Title: Cisd2, CDGSH iron-sulfur domain-containing protein 2 in Mus musculus (entries 1 to 170 of 340)

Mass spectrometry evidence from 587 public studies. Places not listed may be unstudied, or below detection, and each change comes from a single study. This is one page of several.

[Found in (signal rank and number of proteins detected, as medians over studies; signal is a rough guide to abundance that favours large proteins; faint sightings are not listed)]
* mast cells: #240 of 6600 (1 study)
* splenic red pulp macrophages: #290 of 6400 (1 study)
* hepatoma cells: #340 of 8600 (1 study)
* liver-recruited macrophages: #330 of 4600 (1 study)
* J774A.1 cells: #630 of 5900 (1 study)
* KP-1 cells: #520 of 3600 (1 study)
* marginal zone B cells: #630 of 4900 (1 study)
* splenic marginal zone B cells: #640 of 4900 (1 study)
* pancreas: #830 of 7000 (3 studies, 730 to 1100)
* pancreatic cancer organoids: #740 of 5100 (1 study)
* KPK cells: #630 of 3700 (1 study)
* intestinal epithelial cells: #930 of 7300 (1 study)
* macrophages: #830 of 5500 (2 studies, 520 to 1100)
* hematopoietic progenitor cells: #920 of 6600 (1 study)
* hepatocytes: #720 of 3900 (5 studies, 390 to 2200)
* spinal cord macrophages: #1100 of 8400 (1 study)
* gastric epithelial cells: #780 of 4400 (1 study)
* fetal liver HSPCs: #730 of 3800 (1 study)
* alveolar macrophages: #800 of 4000 (1 study)
* gonadal white adipocytes: #1100 of 7600 (1 study)
* brain endothelial cells: #900 of 4900 (4 studies, 880 to 1200)
* RAW264.7 cells: #930 of 5100 (4 studies, 280 to 1700)
* pancreatic cancer cells: #1100 of 7100 (1 study)
* B cells: #1100 of 6000 (3 studies, 530 to 3500)
* primary hepatocytes: #960 of 4900 (2 studies, 700 to 1200)
* soleus muscle: #920 of 4500 (6 studies, 510 to 950)
* cecal submucosal edema: #630 of 2100 (1 study)
* extensor digitorum longus muscle: #810 of 3400 (2 studies, 740 to 870)
* cultured microglia: #1200 of 7000 (1 study)
* skeletal muscle fibers: #490 of 1200 (2 studies, 330 to 660)
* spleen B cells: #1100 of 5900 (2 studies, 1000 to 1100)
* renal proximal tubule cells: #650 of 2000 (1 study)
* cortex: #1200 of 6700 (1 study)
* GT1-7 cells: #890 of 3700 (1 study)
* pancreatic islets: #1100 of 5700 (6 studies, 550 to 1600)
* Hoxb8-derived neutrophils: #940 of 3900 (1 study)
* visceral adipose tissue: #1400 of 8700 (1 study)
* muscle-tendon junction: #890 of 3400 (1 study)
* intestine: #1200 of 6000 (4 studies, 610 to 1600)
* prostate: #860 of 3100 (2 studies, 740 to 980)
* small intestine epithelium: #1000 of 4200 (2 studies, 940 to 1100)
* subcutaneous adipose tissue: #1500 of 8700 (1 study)
* T cells: #1100 of 5100 (4 studies, 840 to 1700)
* spleen: #1300 of 6300 (12 studies, middle half 1100 to 1700)
* femur: #1300 of 6200 (1 study)
* Neuro-2a cells: #1200 of 5200 (4 studies, 700 to 1500)
* kidney tubules: #1300 of 6100 (2 studies, 1000 to 1600)
* peritoneal macrophages: #1400 of 6800 (1 study)
* large intestine: #1400 of 7300 (1 study)
* left ventricle: #1200 of 4700 (6 studies, 740 to 1600)
* γδT17 cells: #1300 of 6100 (1 study)
* rod photoreceptors: #570 of 1100 (1 study)
* embryonic fibroblasts: #1400 of 6400 (18 studies, middle half 1200 to 2300)
* cone photoreceptors: #590 of 1100 (1 study)
* jejunum: #1300 of 5400 (3 studies, 1200 to 2400)
* Hoxb8-derived macrophages: #1300 of 5100 (2 studies, 1100 to 1500)
* quadriceps muscle: #1000 of 3100 (3 studies, 900 to 1300)
* embryonic cerebral cortex: #1400 of 6200 (2 studies, 1200 to 1600)
* peritoneal mast cells: #1200 of 4700 (1 study)
* microglia: #1400 of 6300 (7 studies, 730 to 3500)
* pelvis: #1400 of 6100 (1 study)
* submandibular gland: #1100 of 3900 (1 study)
* Paneth cells (Mus musculus with Salmonella enterica): #1200 of 4600 (1 study)
* right atrium: #1400 of 5500 (2 studies, 1300 to 1500)
* intestinal organoids: #1300 of 4600 (3 studies, 1200 to 1800)
* Paneth cells: #1300 of 4600 (1 study)
* retina: #1300 of 4500 (12 studies, middle half 1100 to 1600)
* colon epithelium (Mus musculus with Citrobacter rodentium): #1500 of 6300 (1 study)
* peritoneal exudate cells: #1300 of 4700 (1 study)
* thymus: #1700 of 7800 (3 studies, 1500 to 2400)
* bone marrow-derived dendritic cells: #1000 of 2900 (2 studies, 970 to 1100)
* blood basophils: #1200 of 3700 (1 study)
* heart: #1300 of 4400 (25 studies, middle half 1000 to 1700)
* forearm bone: #1500 of 6400 (1 study)
* cardiomyocytes: #1200 of 3900 (2 studies)
* small intestine: #1500 of 6000 (2 studies, 1400 to 1600)
* stomach: #1700 of 7700 (3 studies, 1000 to 2400)
* CD8+ T cells: #1600 of 6700 (12 studies, middle half 1300 to 2100)
* brown adipose tissue: #1400 of 4600 (9 studies, middle half 1200 to 1700)
* ileum: #1600 of 6100 (1 study)
* cardiac outflow tract: #1600 of 6200 (1 study)
* lacrimal gland: #770 of 1500 (1 study)
* IMG microglial cells: #1800 of 7700 (2 studies, 1200 to 2300)
* Hoxb8 progenitor cells: #1400 of 4800 (1 study)
* right ventricle: #1400 of 4800 (4 studies, 770 to 1900)
* leukemia stem cells: #1600 of 6100 (2 studies, 1300 to 1900)
* muscle: #1200 of 3500 (2 studies, 990 to 1400)
* gonadal adipose tissue: #1700 of 6400 (1 study)
* BMA3.1A7 cells: #1600 of 5500 (1 study)
* Th2 cells: #1800 of 7200 (1 study)
* skeletal muscle: #1300 of 3600 (13 studies, middle half 1000 to 1800)
* left atrium: #1500 of 5300 (2 studies, 1500 to 1600)
* heart infarct border zone: #1100 of 2900 (1 study)
* bone marrow: #1400 of 4400 (4 studies, 1100 to 1800)
* gastrocnemius muscle: #1300 of 3400 (5 studies, 970 to 1400)
* bone marrow-derived macrophages: #1700 of 6100 (9 studies, middle half 1300 to 2000)
* activated B cells: #1900 of 7800 (2 studies, 1500 to 2400)
* lung neutrophils: #1400 of 4000 (2 studies, 1300 to 1500)
* bone marrow-derived dendritic cells (Mus musculus with Murine coronavirus): #1100 of 2600 (1 study)
* kidney: #1600 of 5100 (23 studies, middle half 1500 to 2200)
* colon epithelial cells: #1500 of 4700 (5 studies, 760 to 3100)
* BV-2 cells: #1800 of 6200 (3 studies, 1100 to 2400)
* aortic root: #1100 of 2400 (1 study)
* MEF cells: #1600 of 5100 (1 study)
* tendon: #1200 of 3000 (2 studies, 670 to 1800)
* proximal colon: #1800 of 5900 (1 study)
* sperm: #1500 of 4200 (3 studies, 1400 to 1800)
* triceps brachii muscle: #1000 of 2000 (1 study)
* distal colon: #1800 of 6000 (1 study)
* dentate gyrus: #1600 of 4700 (1 study)
* Hoxb8-FL cells: #1200 of 2600 (1 study)
* sublingual gland: #1400 of 3900 (1 study)
* MIN6 cells: #1700 of 5600 (2 studies, 800 to 2700)
* subcutaneous white adipose tissue: #1800 of 6100 (3 studies, 1500 to 2200)
* spermatocytes: #2000 of 7000 (1 study)
* liver sinusoidal endothelial cells: #1900 of 6500 (1 study)
* back skin dermis: #1000 of 1900 (1 study)
* tibialis anterior muscle: #1200 of 2500 (2 studies, 1100 to 1300)
* naive CD4+ T cells: #1100 of 2300 (2 studies, 870 to 1400)
* flexor digitorum brevis muscle: #980 of 1700 (1 study)
* lymph node T cells: #2000 of 7000 (1 study)
* natural killer cells: #1600 of 4600 (2 studies, 970 to 2300)
* adipose tissue: #2000 of 6500 (1 study)
* spinal cord stem cell cultures: #1700 of 4900 (1 study)
* cerebral microvessels: #1200 of 2300 (1 study)
* preosteoclasts: #1900 of 5600 (1 study)
* immortalized macrophages: #1800 of 4900 (1 study)
* ear dermis: #1100 of 2000 (1 study)
* colon: #1600 of 3900 (7 studies, 1100 to 2200)
* liver: #1800 of 5200 (71 studies, middle half 1300 to 2200)
* preMegE bone marrow progenitors: #1600 of 4200 (1 study)
* Hepa 1-6 cells: #2000 of 6100 (2 studies, 720 to 3200)
* CD4+ T cells: #2000 of 6100 (9 studies, middle half 1600 to 2900)
* head: #1900 of 5800 (1 study)
* NIH-3T3 cells: #1900 of 5800 (4 studies, 1900 to 2400)
* thoracic aorta: #2300 of 7900 (1 study)
* MutuDC cells: #2000 of 6400 (1 study)
* diaphragm: #2000 of 6100 (1 study)
* bone marrow pro/pre-B cells: #1700 of 4200 (1 study)
* Ba/F3 cells: #1800 of 4900 (3 studies, 1500 to 1900)
* heart left ventricle: #1600 of 3500 (4 studies, 1000 to 2000)
* synovial fluid cells: #1500 of 3100 (1 study)
* blood progenitor cells: #2400 of 8300 (1 study)
* superior mesenteric artery: #1300 of 2400 (1 study)
* CLU177 cells: #1700 of 4100 (1 study)
* cerebellum: #2000 of 5700 (8 studies, middle half 1600 to 2200)
* RAW264.7 cells (Mus musculus with Streptococcus suis): #1400 of 2800 (1 study)
* brain: #2000 of 5800 (28 studies, middle half 1900 to 2700)
* circle of Willis: #1700 of 4000 (1 study)
* Pfa1 embryonic fibroblasts: #1400 of 2800 (1 study)
* spinal cord neural stem cells: #2000 of 5400 (1 study)
* cortical neurons: #2100 of 6000 (5 studies, 1900 to 5300)
* posterior presomitic mesoderm: #2400 of 7400 (1 study)
* hypothalamus: #2200 of 6200 (6 studies, 1800 to 3800)
* epididymal white adipose tissue: #2000 of 5500 (4 studies, 1200 to 2900)
* cortical thymic epithelial cells: #1500 of 2900 (1 study)
* lung: #2100 of 5800 (17 studies, middle half 1500 to 2400)
* forepaw: #1600 of 3500 (1 study)
* embryo: #2100 of 5400 (2 studies, 1800 to 2300)
* blood myeloid cells: #2200 of 6000 (1 study)
* C2C12 myotubes: #1700 of 3800 (3 studies, 520 to 2500)
* prefrontal cortex: #2100 of 5600 (4 studies, 1500 to 2800)
* cytotoxic T cells: #2300 of 6600 (5 studies, 2200 to 2700)
* lens: #1600 of 3100 (2 studies, 1000 to 2100)
* glomeruli: #2800 of 9700 (1 study)
* 1-cell embryo: #1400 of 2500 (1 study)
* neuroblastoma tumor: #2700 of 8200 (2 studies, 2000 to 3300)
* ovary: #2400 of 6900 (2 studies, 2300 to 2500)
* bone marrow neutrophils: #1900 of 4000 (3 studies, 1100 to 2600)
* neural retina: #2300 of 6200 (2 studies, 1700 to 3000)